**Plxnd1, Plexin D1 in Rattus norvegicus**

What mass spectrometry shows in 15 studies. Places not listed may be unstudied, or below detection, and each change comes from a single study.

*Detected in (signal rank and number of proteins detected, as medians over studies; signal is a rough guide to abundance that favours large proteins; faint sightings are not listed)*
left atrium — no. 2300 of 5600 (1 study)
frontal cortex — no. 2400 of 5800 (2 studies, 1900 to 2900)
primitive heart tube — no. 2600 of 7100 (1 study)
left ventricle — no. 2400 of 5400 (1 study)
right atrium — no. 2400 of 5700 (1 study)
right ventricle — no. 2600 of 5300 (1 study)
bone marrow mesenchymal stromal cells — no. 3200 of 7300 (1 study)
heart — no. 3200 of 6500 (2 studies, 2500 to 3900)
cerebral cortex — no. 2500 of 3900 (1 study)
medial prefrontal cortex — no. 2700 of 4500 (1 study)
glomerulus — no. 3200 of 6200 (1 study)
hippocampus — no. 3800 of 8500 (2 studies, 3700 to 4000)
trigeminal ganglion — no. 3000 of 4800 (1 study)
NR8383 cells — no. 3700 of 6000 (1 study)
spinal cord — no. 4100 of 7100 (1 study)
heart primordium — no. 4800 of 7200 (1 study)

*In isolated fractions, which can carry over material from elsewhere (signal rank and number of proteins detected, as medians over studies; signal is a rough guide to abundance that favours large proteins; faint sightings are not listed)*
frontal cortex, synaptosomes — no. 1400 of 6700 (1 study)

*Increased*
rat alveolar macrophage NR8383 cells; iE-DAP (24 h) vs untreated: 1.6× (n=4)

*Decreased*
rat alveolar macrophage NR8383 cells; iE-DAP with CDX vs iE-DAP alone: 1.5× (n=4)

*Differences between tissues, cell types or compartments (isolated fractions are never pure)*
Rattus norvegicus; tubules vs glomeruli, after ex vivo perifusion: 7.2× lower (n=3)